Title: Mus musculus Terminal uridylyltransferase 4 (Zcchc11)

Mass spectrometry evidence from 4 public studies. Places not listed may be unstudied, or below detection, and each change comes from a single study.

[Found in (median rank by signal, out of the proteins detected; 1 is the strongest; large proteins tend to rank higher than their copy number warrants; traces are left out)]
• NSC-34 cells	rank 1200 of 6300 (1 study)
• MH22a cells	rank 1300 of 6300 (1 study)
• N9 microglia	rank 2200 of 6300 (1 study)
• cortical astrocytes	rank 2600 of 6500 (1 study)
• brain	rank 5100 of 7600 (1 study)

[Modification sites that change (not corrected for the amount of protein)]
• S245 phosphorylation (A2A8R7): quiescent primary lung fibroblasts from mice, grown to confluence in culture | 32 °C vs 37 °C, both in 350 mOsm/l medium | 1.4× higher (n=2)